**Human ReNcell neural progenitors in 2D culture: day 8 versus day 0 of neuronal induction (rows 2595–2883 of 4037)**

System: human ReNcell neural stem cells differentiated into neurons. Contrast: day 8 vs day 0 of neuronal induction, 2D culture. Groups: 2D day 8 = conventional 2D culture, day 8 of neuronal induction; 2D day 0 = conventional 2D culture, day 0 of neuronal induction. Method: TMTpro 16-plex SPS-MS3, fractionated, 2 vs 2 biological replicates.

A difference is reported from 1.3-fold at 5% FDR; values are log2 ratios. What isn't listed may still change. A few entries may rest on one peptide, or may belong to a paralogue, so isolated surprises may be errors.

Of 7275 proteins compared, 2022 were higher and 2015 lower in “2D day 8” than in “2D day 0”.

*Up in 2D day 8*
• BSDC1 – BSD domain-containing protein 1 [Q9NW68] | +0.7, q=0.007
• DAPK1 – Death-associated protein kinase 1 [P53355] | +0.7, q=0.008
• PCYOX1 – Prenylcysteine oxidase 1 [Q9UHG3] | +0.7, q=0.02
• KIF13B – Kinesin-like protein KIF13B [Q9NQT8] | +0.7, q=0.005
• CHMP6 – Charged multivesicular body protein 6 [Q96FZ7] | +0.7, q=0.007
• HEXIM2 – Protein HEXIM2 [Q96MH2] | +0.7, q=0.01
• RALBP1 – RalA-binding protein 1 [Q15311] | +0.7, q=0.006
• ANK3 – Ankyrin-3 [Q12955] | +0.7, q=0.005
• RO60 – RNA-binding protein RO60 [P10155] | +0.7, q=0.006
• C6orf89 – Bombesin receptor-activated protein C6orf89 [Q6UWU4] | +0.7, q=0.04
• AHCYL1 – S-adenosylhomocysteine hydrolase-like protein 1 [O43865] | +0.7, q=0.01
• WASL – Actin nucleation-promoting factor WASL [O00401] | +0.7, q=0.005
• ABI1 – Abl interactor 1 [Q8IZP0] | +0.7, q=0.008
• BROX – BRO1 domain-containing protein BROX [Q5VW32] | +0.7, q=0.005
• SERPINB6 – Serpin B6 [P35237] | +0.7, q=0.01
• ARHGEF12 – Rho guanine nucleotide exchange factor 12 [Q9NZN5] | +0.7, q=0.005
• KDM4B – Lysine-specific demethylase 4B [O94953] | +0.7, q=0.004
• NUDT19 – Acyl-coenzyme A diphosphatase NUDT19 [A8MXV4] | +0.7, q=0.009
• SLIT2 – Slit homolog 2 protein [O94813] | +0.7, q=0.005
• CTSF – Cathepsin F [Q9UBX1] | +0.7, q=0.04
• PCDH15 – Protocadherin-15 [Q96QU1] | +0.7, q=0.01
• VPS26B – Vacuolar protein sorting-associated protein 26B [Q4G0F5] | +0.7, q=0.01
• ASAP1 – Arf-GAP with SH3 domain, ANK repeat and PH domain-containing protein 1 [Q9ULH1] | +0.7, q=0.007
• RAB18 – Ras-related protein Rab-18 [Q9NP72] | +0.7, q=0.02
• TKFC – Triokinase/FMN cyclase [Q3LXA3] | +0.7, q=0.01
• INPP5K – Inositol polyphosphate 5-phosphatase K [Q9BT40] | +0.7, q=0.01
• PHLDA1 – Pleckstrin homology-like domain family A member 1 [Q8WV24] | +0.7, q=0.01
• PIGA – Phosphatidylinositol N-acetylglucosaminyltransferase subunit A [P37287] | +0.7, q=0.02
• PIGK – GPI-anchor transamidase [Q92643] | +0.7, q=0.01
• TIMP2 – Metalloproteinase inhibitor 2 [P16035] | +0.7, q=0.02
• MYEF2 – Myelin expression factor 2 [Q9P2K5] | +0.7, q=0.01
• CRTC3 – CREB-regulated transcription coactivator 3 [Q6UUV7] | +0.7, q=0.005
• MT1F – Metallothionein-1F [P04733] | +0.7, q=0.03
• TST – Thiosulfate sulfurtransferase [Q16762] | +0.7, q=0.02
• RAPGEF1 – Rap guanine nucleotide exchange factor 1 [Q13905] | +0.7, q=0.03
• SHARPIN – Sharpin [Q9H0F6] | +0.7, q=0.01
• WDR13 – WD repeat-containing protein 13 [Q9H1Z4] | +0.7, q=0.01
• STAT3 – Signal transducer and activator of transcription 3 [P40763] | +0.7, q=0.01
• DGKA – Diacylglycerol kinase alpha [P23743] | +0.7, q=0.009
• NMRK1 – Nicotinamide riboside kinase 1 [Q9NWW6] | +0.7, q=0.01
• SERAC1 – Protein SERAC1 [Q96JX3] | +0.7, q=0.007
• LRSAM1 – E3 ubiquitin-protein ligase LRSAM1 [Q6UWE0] | +0.7, q=0.02
• VPS26C – Vacuolar protein sorting-associated protein 26C [O14972] | +0.7, q=0.007
• TRIM4 – E3 ubiquitin-protein ligase TRIM4 [Q9C037] | +0.7, q=0.009
• SMIM13 – Small integral membrane protein 13 [P0DJ93] | +0.7, q=0.02
• NAV1 – Neuron navigator 1 [Q8NEY1] | +0.7, q=0.007
• PLBD2 – Putative phospholipase B-like 2 [Q8NHP8] | +0.7, q=0.009
• TBC1D13 – TBC1 domain family member 13 [Q9NVG8] | +0.7, q=0.01
• STAT1 – Signal transducer and activator of transcription 1-alpha/beta [P42224] | +0.7, q=0.009
• ATG2A – Autophagy-related protein 2 homolog A [Q2TAZ0] | +0.7, q=0.008
• HEBP2 – Heme-binding protein 2 [Q9Y5Z4] | +0.7, q=0.006
• TAP1 – Antigen peptide transporter 1 [Q03518] | +0.7, q=0.02
• GDE1 – Glycerophosphodiester phosphodiesterase 1 [Q9NZC3] | +0.7, q=0.05
• PAFAH2 – Platelet-activating factor acetylhydrolase 2, cytoplasmic [Q99487] | +0.7, q=0.009
• ADD2 – Beta-adducin [P35612] | +0.7, q=0.004
• ZFYVE26 – Zinc finger FYVE domain-containing protein 26 [Q68DK2] | +0.7, q=0.009
• PCBD2 – Pterin-4-alpha-carbinolamine dehydratase 2 [Q9H0N5] | +0.7, q=0.01
• PKD2 – Polycystin-2 [Q13563] | +0.7, q=0.01
• CA2 – Carbonic anhydrase 2 [P00918] | +0.7, q=0.009
• PTPRZ1 – Receptor-type tyrosine-protein phosphatase zeta [P23471] | +0.7, q=0.005
• USP40 – Ubiquitin carboxyl-terminal hydrolase 40 [Q9NVE5] | +0.7, q=0.005
• FPGT – Fucose-1-phosphate guanylyltransferase [O14772] | +0.7, q=0.006
• VAC14 – Protein VAC14 homolog [Q08AM6] | +0.7, q=0.02
• IFT46 – Intraflagellar transport protein 46 homolog [Q9NQC8] | +0.7, q=0.004
• LRPAP1 – Alpha-2-macroglobulin receptor-associated protein [P30533] | +0.7, q=0.009
• SH3BGRL2 – SH3 domain-binding glutamic acid-rich-like protein 2 [Q9UJC5] | +0.7, q=0.03
• SLC33A1 – Acetyl-coenzyme A transporter 1 [O00400] | +0.7, q=0.02
• GPRC5B – G-protein coupled receptor family C group 5 member B [Q9NZH0] | +0.7, q=0.01
• CNDP2 – Cytosolic non-specific dipeptidase [Q96KP4] | +0.7, q=0.006
• CAPZB – F-actin-capping protein subunit beta [P47756] | +0.7, q=0.007
• ZFYVE1 – Zinc finger FYVE domain-containing protein 1 [Q9HBF4] | +0.7, q=0.02
• DTWD2 – tRNA-uridine aminocarboxypropyltransferase 2 [Q8NBA8] | +0.7, q=0.008
• PIGS – GPI-anchor transamidase component PIGS [Q96S52] | +0.7, q=0.008
• GATD3 – Glutamine amidotransferase-like class 1 domain-containing protein 3, mitochondrial [P0DPI2] | +0.7, q=0.02
• MBOAT2 – Membrane-bound glycerophospholipid O-acyltransferase 2 [Q6ZWT7] | +0.7, q=0.02
• DPP8 – Dipeptidyl peptidase 8 [Q6V1X1] | +0.7, q=0.03
• FITM2 – Acyl-coenzyme A diphosphatase FITM2 [Q8N6M3] | +0.7, q=0.009
• TAPBP – Tapasin [O15533] | +0.7, q=0.02
• MEST – Mesoderm-specific transcript homolog protein [Q5EB52] | +0.7, q=0.006
• CEP68 – Centrosomal protein of 68 kDa [Q76N32] | +0.7, q=0.01
• WDR20 – WD repeat-containing protein 20 [Q8TBZ3] | +0.7, q=0.006
• SQOR – Sulfide:quinone oxidoreductase, mitochondrial [Q9Y6N5] | +0.7, q=0.03
• DYNC1LI2 – Cytoplasmic dynein 1 light intermediate chain 2 [O43237] | +0.7, q=0.01
• MACIR – Macrophage immunometabolism regulator [Q96GV9] | +0.7, q=0.005
• NKIRAS1 – NF-kappa-B inhibitor-interacting Ras-like protein 1 [Q9NYS0] | +0.7, q=0.004
• HINT2 – Adenosine 5'-monophosphoramidase HINT2 [Q9BX68] | +0.7, q=0.004
• MARCKSL1 – MARCKS-related protein [P49006] | +0.7, q=0.005
• WASHC3 – WASH complex subunit 3 [Q9Y3C0] | +0.7, q=0.01
• DTX3 – Probable E3 ubiquitin-protein ligase DTX3 [Q8N9I9] | +0.7, q=0.007
• TRAPPC8 – Trafficking protein particle complex subunit 8 [Q9Y2L5] | +0.7, q=0.008
• ALG11 – GDP-Man:Man(3)GlcNAc(2)-PP-Dol alpha-1,2-mannosyltransferase [Q2TAA5] | +0.7, q=0.03
• RABL3 – Rab-like protein 3 [Q5HYI8] | +0.7, q=0.009
• NUDT16 – U8 snoRNA-decapping enzyme [Q96DE0] | +0.7, q=0.009
• DECR2 – Peroxisomal 2,4-dienoyl-CoA reductase [(3E)-enoyl-CoA-producing] [Q9NUI1] | +0.7, q=0.01
• RAB2A – Ras-related protein Rab-2A [P61019] | +0.7, q=0.01
• PARP16 – Protein mono-ADP-ribosyltransferase PARP16 [Q8N5Y8] | +0.7, q=0.02
• CHMP5 – Charged multivesicular body protein 5 [Q9NZZ3] | +0.7, q=0.007
• ARB2A – Cotranscriptional regulator ARB2A [Q8WUF8] | +0.7, q=0.008
• TBC1D16 – TBC1 domain family member 16 [Q8TBP0] | +0.7, q=0.03
• DNAJC10 – DnaJ homolog subfamily C member 10 [Q8IXB1] | +0.7, q=0.01
• IRAK4 – Interleukin-1 receptor-associated kinase 4 [Q9NWZ3] | +0.7, q=0.02
• ADAMTS4 – A disintegrin and metalloproteinase with thrombospondin motifs 4 [O75173] | +0.7, q=0.02
• DENND1B – DENN domain-containing protein 1B [Q6P3S1] | +0.7, q=0.02
• CKAP4 – Cytoskeleton-associated protein 4 [Q07065] | +0.7, q=0.02
• RAB22A – Ras-related protein Rab-22A [Q9UL26] | +0.7, q=0.04
• SEC11C – Signal peptidase complex catalytic subunit SEC11C [Q9BY50] | +0.7, q=0.01
• DYNLT1 – Dynein light chain Tctex-type 1 [P63172] | +0.7, q=0.04
• EXTL2 – Exostosin-like 2 [Q9UBQ6] | +0.7, q=0.01
• MYO5C – Unconventional myosin-Vc [Q9NQX4] | +0.7, q=0.006
• POLR2M – DNA-directed RNA polymerase II subunit GRINL1A [P0CAP2] | +0.7, q=0.005
• SDCCAG8 – Serologically defined colon cancer antigen 8 [Q86SQ7] | +0.7, q=0.04
• TBC1D10A – TBC1 domain family member 10A [Q9BXI6] | +0.7, q=0.02
• SKIC2 – Superkiller complex protein 2 [Q15477] | +0.7, q=0.006
• NAT14 – Probable N-acetyltransferase 14 [Q8WUY8] | +0.7, q=0.01
• H3-3A – Histone H3.3 [P84243] | +0.7, q=0.008
• MTMR3 – Phosphatidylinositol-3,5-bisphosphate 3-phosphatase MTMR3 [Q13615] | +0.7, q=0.01
• COASY – Bifunctional coenzyme A synthase [Q13057] | +0.7, q=0.05
• SKIC3 – Superkiller complex protein 3 [Q6PGP7] | +0.7, q=0.005
• NIPSNAP1 – Protein NipSnap homolog 1 [Q9BPW8] | +0.7, q=0.04
• SYT11 – Synaptotagmin-11 [Q9BT88] | +0.7, q=0.009
• POTEJ – POTE ankyrin domain family member J [P0CG39] | +0.7, q=0.03
• CROCC – Rootletin [Q5TZA2] | +0.7, q=0.02
• SS18L1 – Calcium-responsive transactivator [O75177] | +0.7, q=0.005
• TAP2 – Antigen peptide transporter 2 [Q03519] | +0.7, q=0.03
• RGS6 – Regulator of G-protein signaling 6 [P49758] | +0.7, q=0.03
• PLA2G15 – Lysosomal phospholipase A and acyltransferase [Q8NCC3] | +0.7, q=0.04
• SOS1 – Son of sevenless homolog 1 [Q07889] | +0.7, q=0.01
• PIK3C2A – Phosphatidylinositol 4-phosphate 3-kinase C2 domain-containing subunit alpha [O00443] | +0.7, q=0.007
• TMTC2 – Protein O-mannosyl-transferase TMTC2 [Q8N394] | +0.7, q=0.03
• FGFR1 – Fibroblast growth factor receptor 1 [P11362] | +0.7, q=0.008
• DENND2B – DENN domain-containing protein 2B [P78524] | +0.7, q=0.009
• AGFG1 – Arf-GAP domain and FG repeat-containing protein 1 [P52594] | +0.7, q=0.02
• FER – Tyrosine-protein kinase Fer [P16591] | +0.7, q=0.02
• NF2 – Merlin [P35240] | +0.7, q=0.005
• MFSD10 – Major facilitator superfamily domain-containing protein 10 [Q14728] | +0.7, q=0.01
• CDH2 – Cadherin-2 [P19022] | +0.7, q=0.006
• SLC25A46 – Mitochondrial outer membrane protein SLC25A46 [Q96AG3] | +0.7, q=0.02
• RETSAT – All-trans-retinol 13,14-reductase [Q6NUM9] | +0.7, q=0.01
• ITGAV – Integrin alpha-V [P06756] | +0.7, q=0.01
• ASIC1 – Acid-sensing ion channel 1 [P78348] | +0.7, q=0.005
• C1orf50 – Uncharacterized protein C1orf50 [Q9BV19] | +0.7, q=0.007
• Mgu – Uroporphyrinogen-III synthase [P10746] | +0.7, q=0.007
• RRAS2 – Ras-related protein R-Ras2 [P62070] | +0.7, q=0.02
• SDF2 – Stromal cell-derived factor 2 [Q99470] | +0.7, q=0.02
• CFAP410 – Cilia- and flagella-associated protein 410 [O43822] | +0.7, q=0.006

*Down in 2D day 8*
• PDS5A – Sister chromatid cohesion protein PDS5 homolog A [Q29RF7] | -0.6, q=0.007
• TOMM34 – Mitochondrial import receptor subunit TOM34 [Q15785] | -0.6, q=0.007
• GGNBP2 – Gametogenetin-binding protein 2 [Q9H3C7] | -0.6, q=0.05
• POLR2A – DNA-directed RNA polymerase II subunit RPB1 [P24928] | -0.6, q=0.01
• AFAP1 – Actin filament-associated protein 1 [Q8N556] | -0.6, q=0.02
• NUDT21 – Cleavage and polyadenylation specificity factor subunit 5 [O43809] | -0.6, q=0.02
• PHIP – PH-interacting protein [Q8WWQ0] | -0.6, q=0.005
• FAM136A – Protein FAM136A [Q96C01] | -0.6, q=0.02
• ICE1 – Little elongation complex subunit 1 [Q9Y2F5] | -0.6, q=0.01
• UBE2D3 – Ubiquitin-conjugating enzyme E2 D3 [P61077] | -0.6, q=0.02
• NRBF2 – Nuclear receptor-binding factor 2 [Q96F24] | -0.6, q=0.006
• COA5 – Cytochrome c oxidase assembly factor 5 [Q86WW8] | -0.6, q=0.01
• IGF2R – Cation-independent mannose-6-phosphate receptor [P11717] | -0.6, q=0.008
• BTAF1 – TATA-binding protein-associated factor 172 [O14981] | -0.6, q=0.006
• BUB3 – Mitotic checkpoint protein BUB3 [O43684] | -0.6, q=0.006
• FXR1 – RNA-binding protein FXR1 [P51114] | -0.6, q=0.005
• EIF3D – Eukaryotic translation initiation factor 3 subunit D [O15371] | -0.6, q=0.007
• SF3B3 – Splicing factor 3B subunit 3 [Q15393] | -0.6, q=0.007
• KCNH1 – Voltage-gated delayed rectifier potassium channel KCNH1 [O95259] | -0.6, q=0.01
• LEO1 – RNA polymerase-associated protein LEO1 [Q8WVC0] | -0.6, q=0.008
• FARSB – Phenylalanine--tRNA ligase beta subunit [Q9NSD9] | -0.6, q=0.05
• TRIM24 – Transcription intermediary factor 1-alpha [O15164] | -0.6, q=0.006
• SF3A2 – Splicing factor 3A subunit 2 [Q15428] | -0.6, q=0.007
• TRMT112 – Multifunctional methyltransferase subunit TRM112-like protein [Q9UI30] | -0.6, q=0.007
• POMP – Proteasome maturation protein [Q9Y244] | -0.6, q=0.006
• MRPS26 – Small ribosomal subunit protein mS26 [Q9BYN8] | -0.6, q=0.02
• PSMB6 – Proteasome subunit beta type-6 [P28072] | -0.6, q=0.008
• EHD3 – EH domain-containing protein 3 [Q9NZN3] | -0.6, q=0.01
• MRPL20 – Large ribosomal subunit protein bL20m [Q9BYC9] | -0.6, q=0.01
• GATB – Glutamyl-tRNA(Gln) amidotransferase subunit B, mitochondrial [O75879] | -0.6, q=0.009
• MOV10 – Helicase MOV-10 [Q9HCE1] | -0.6, q=0.009
• SRP19 – Signal recognition particle 19 kDa protein [P09132] | -0.6, q=0.03
• CDKN2A – Cyclin-dependent kinase inhibitor 2A [P42771] | -0.6, q=0.02
• NUDC – Nuclear migration protein nudC [Q9Y266] | -0.6, q=0.006
• LYN – Tyrosine-protein kinase Lyn [P07948] | -0.6, q=0.02
• LRP8 – Low-density lipoprotein receptor-related protein 8 [Q14114] | -0.6, q=0.005
• CWC22 – Pre-mRNA-splicing factor CWC22 homolog [Q9HCG8] | -0.6, q=0.02
• IPO11 – Importin-11 [Q9UI26] | -0.6, q=0.03
• EIF4H – Eukaryotic translation initiation factor 4H [Q15056] | -0.6, q=0.01
• RPS6KB2 – Ribosomal protein S6 kinase beta-2 [Q9UBS0] | -0.6, q=0.04
• RPL7A – Large ribosomal subunit protein eL8 [P62424] | -0.6, q=0.005
• POGK – Pogo transposable element with KRAB domain [Q9P215] | -0.6, q=0.006
• EIF3H – Eukaryotic translation initiation factor 3 subunit H [O15372] | -0.6, q=0.005
• ATP11C – Phospholipid-transporting ATPase IG [Q8NB49] | -0.6, q=0.006
• RRP8 – Ribosomal RNA-processing protein 8 [O43159] | -0.6, q=0.009
• IPO7 – Importin-7 [O95373] | -0.6, q=0.01
• DOHH – Deoxyhypusine hydroxylase [Q9BU89] | -0.6, q=0.01
• BUD31 – Protein BUD31 homolog [P41223] | -0.6, q=0.01
• LENG8 – Leukocyte receptor cluster member 8 [Q96PV6] | -0.6, q=0.03
• MDN1 – Midasin [Q9NU22] | -0.6, q=0.008
• RPL27A – Large ribosomal subunit protein uL15 [P46776] | -0.6, q=0.03
• CPSF2 – Cleavage and polyadenylation specificity factor subunit 2 [Q9P2I0] | -0.6, q=0.009
• RPL4 – Large ribosomal subunit protein uL4 [P36578] | -0.6, q=0.005
• PCNP – PEST proteolytic signal-containing nuclear protein [Q8WW12] | -0.6, q=0.009
• LAS1L – Ribosomal biogenesis protein LAS1L [Q9Y4W2] | -0.6, q=0.03
• TPD52 – Tumor protein D52 [P55327] | -0.6, q=0.007
• INTS2 – Integrator complex subunit 2 [Q9H0H0] | -0.6, q=0.01
• TAF9B – Transcription initiation factor TFIID subunit 9B [Q9HBM6] | -0.6, q=0.01
• RPL28 – Large ribosomal subunit protein eL28 [P46779] | -0.6, q=0.005
• FASN – Fatty acid synthase [P49327] | -0.6, q=0.009
• CSTF3 – Cleavage stimulation factor subunit 3 [Q12996] | -0.6, q=0.009
• GTF2H2 – General transcription factor IIH subunit 2 [Q13888] | -0.6, q=0.007
• RNPS1 – RNA-binding protein with serine-rich domain 1 [Q15287] | -0.6, q=0.02
• ETFDH – Electron transfer flavoprotein-ubiquinone oxidoreductase, mitochondrial [Q16134] | -0.6, q=0.03
• HPDL – 4-hydroxyphenylpyruvate dioxygenase-like protein [Q96IR7] | -0.6, q=0.009
• RBM12 – RNA-binding protein 12 [Q9NTZ6] | -0.6, q=0.007
• SCD – Stearoyl-CoA desaturase [O00767] | -0.6, q=0.03
• HTATIP2 – Protein HTATIP2 [Q9BUP3] | -0.6, q=0.02
• NCOA3 – Nuclear receptor coactivator 3 [Q9Y6Q9] | -0.6, q=0.006
• GALNT1 – Polypeptide N-acetylgalactosaminyltransferase 1 [Q10472] | -0.6, q=0.01
• NT5E – 5'-nucleotidase [P21589] | -0.6, q=0.02
• EIF1AY – Eukaryotic translation initiation factor 1A, Y-chromosomal [O14602] | -0.6, q=0.007
• TOMM6 – Mitochondrial import receptor subunit TOM6 homolog [Q96B49] | -0.6, q=0.01
• IK – Protein Red [Q13123] | -0.6, q=0.006
• FBXO22 – F-box only protein 22 [Q8NEZ5] | -0.6, q=0.007
• NCOA5 – Nuclear receptor coactivator 5 [Q9HCD5] | -0.6, q=0.009
• CPSF4 – Cleavage and polyadenylation specificity factor subunit 4 [O95639] | -0.6, q=0.03
• ZNF574 – Zinc finger protein 574 [Q6ZN55] | -0.6, q=0.02
• DNA2 – DNA replication ATP-dependent helicase/nuclease DNA2 [P51530] | -0.6, q=0.03
• TARS1 – Threonine--tRNA ligase 1, cytoplasmic [P26639] | -0.6, q=0.009
• RPL31 – Large ribosomal subunit protein eL31 [P62899] | -0.6, q=0.007
• GABPA – GA-binding protein alpha chain [Q06546] | -0.6, q=0.005
• AFAP1L2 – Actin filament-associated protein 1-like 2 [Q8N4X5] | -0.6, q=0.01
• DIDO1 – Death-inducer obliterator 1 [Q9BTC0] | -0.6, q=0.006
• MED1 – Mediator of RNA polymerase II transcription subunit 1 [Q15648] | -0.6, q=0.01
• ZNF207 – BUB3-interacting and GLEBS motif-containing protein ZNF207 [O43670] | -0.6, q=0.01
• ZMYM2 – Zinc finger MYM-type protein 2 [Q9UBW7] | -0.6, q=0.005
• CCT6A – T-complex protein 1 subunit zeta [P40227] | -0.6, q=0.006
• PFKP – ATP-dependent 6-phosphofructokinase, platelet type [Q01813] | -0.6, q=0.01
• NCBP1 – Nuclear cap-binding protein subunit 1 [Q09161] | -0.6, q=0.006
• LARP1 – La-related protein 1 [Q6PKG0] | -0.6, q=0.009
• PHF6 – PHD finger protein 6 [Q8IWS0] | -0.6, q=0.009
• RPL36A – Large ribosomal subunit protein eL42 [P83881] | -0.6, q=0.02
• RPL13 – Large ribosomal subunit protein eL13 [P26373] | -0.6, q=0.02
• CDR2 – Cerebellar degeneration-related protein 2 [Q01850] | -0.6, q=0.02
• AVEN – Cell death regulator Aven [Q9NQS1] | -0.6, q=0.007
• MRPL3 – Large ribosomal subunit protein uL3m [P09001] | -0.6, q=0.02
• TUT1 – Speckle targeted PIP5K1A-regulated poly(A) polymerase [Q9H6E5] | -0.6, q=0.02
• SENP1 – Sentrin-specific protease 1 [Q9P0U3] | -0.6, q=0.008
• CDK5RAP2 – CDK5 regulatory subunit-associated protein 2 [Q96SN8] | -0.6, q=0.01
• INTS15 – Integrator complex subunit 15 [Q96N11] | -0.6, q=0.03
• CREBBP – CREB-binding protein [Q92793] | -0.6, q=0.006
• STAT5B – Signal transducer and activator of transcription 5B [P51692] | -0.6, q=0.008
• AIF1L – Allograft inflammatory factor 1-like [Q9BQI0] | -0.6, q=0.009
• MAD2L1BP – MAD2L1-binding protein [Q15013] | -0.6, q=0.009
• RPS23 – Small ribosomal subunit protein uS12 [P62266] | -0.6, q=0.007
• SAFB2 – Scaffold attachment factor B2 [Q14151] | -0.6, q=0.008
• SMAP2 – Stromal membrane-associated protein 2 [Q8WU79] | -0.6, q=0.01
• GTF2A1 – Transcription initiation factor IIA subunit 1 [P52655] | -0.6, q=0.007
• SLC3A2 – Amino acid transporter heavy chain SLC3A2 [P08195] | -0.6, q=0.02
• GCFC2 – Intron Large complex component GCFC2 [P16383] | -0.6, q=0.01
• CCT5 – T-complex protein 1 subunit epsilon [P48643] | -0.6, q=0.006
• EIF3G – Eukaryotic translation initiation factor 3 subunit G [O75821] | -0.6, q=0.01
• PRMT3 – Protein arginine N-methyltransferase 3 [O60678] | -0.6, q=0.008
• IPO8 – Importin-8 [O15397] | -0.6, q=0.007
• OBSL1 – Obscurin-like protein 1 [O75147] | -0.6, q=0.006
• CUL4A – Cullin-4A [Q13619] | -0.6, q=0.01
• POLR2J – DNA-directed RNA polymerase II subunit RPB11-a [P52435] | -0.6, q=0.009
• MORC2 – ATPase MORC2 [Q9Y6X9] | -0.6, q=0.007
• SART1 – U4/U6.U5 tri-snRNP-associated protein 1 [O43290] | -0.6, q=0.007
• THOC2 – THO complex subunit 2 [Q8NI27] | -0.6, q=0.007
• GPATCH11 – G patch domain-containing protein 11 [Q8N954] | -0.6, q=0.007
• SF1 – Splicing factor 1 [Q15637] | -0.6, q=0.02
• ENTREP3 – Protein ENTREP3 [P81408] | -0.6, q=0.02
• DIS3 – Exosome complex exonuclease RRP44 [Q9Y2L1] | -0.6, q=0.006
• IRF2BPL – Probable E3 ubiquitin-protein ligase IRF2BPL [Q9H1B7] | -0.6, q=0.02
• PAXIP1 – PAX-interacting protein 1 [Q6ZW49] | -0.6, q=0.03
• ARID4B – AT-rich interactive domain-containing protein 4B [Q4LE39] | -0.6, q=0.006
• EIF3K – Eukaryotic translation initiation factor 3 subunit K [Q9UBQ5] | -0.6, q=0.01
• EIF3CL – Eukaryotic translation initiation factor 3 subunit C-like protein [B5ME19] | -0.6, q=0.01
• SOX9 – Transcription factor SOX-9 [P48436] | -0.6, q=0.007
• NABP2 – SOSS complex subunit B1 [Q9BQ15] | -0.6, q=0.05
• RNF20 – E3 ubiquitin-protein ligase BRE1A [Q5VTR2] | -0.6, q=0.007
• SYNCRIP – Heterogeneous nuclear ribonucleoprotein Q [O60506] | -0.6, q=0.009
• SERBP1 – SERPINE1 mRNA-binding protein 1 [Q8NC51] | -0.6, q=0.03
• EIF4A3 – Eukaryotic initiation factor 4A-III [P38919] | -0.6, q=0.01
• EDC3 – Enhancer of mRNA-decapping protein 3 [Q96F86] | -0.6, q=0.02
• NBEAL2 – Neurobeachin-like protein 2 [Q6ZNJ1] | -0.6, q=0.01
• RPA1 – Replication protein A 70 kDa DNA-binding subunit [P27694] | -0.6, q=0.008
• BOD1L1 – Biorientation of chromosomes in cell division protein 1-like 1 [Q8NFC6] | -0.6, q=0.01
• MYH9 – Myosin-9 [P35579] | -0.6, q=0.007
• XRN1 – 5'-3' exoribonuclease 1 [Q8IZH2] | -0.6, q=0.03
• BOD1 – Biorientation of chromosomes in cell division protein 1 [Q96IK1] | -0.6, q=0.02
• FAM50A – Protein FAM50A [Q14320] | -0.6, q=0.01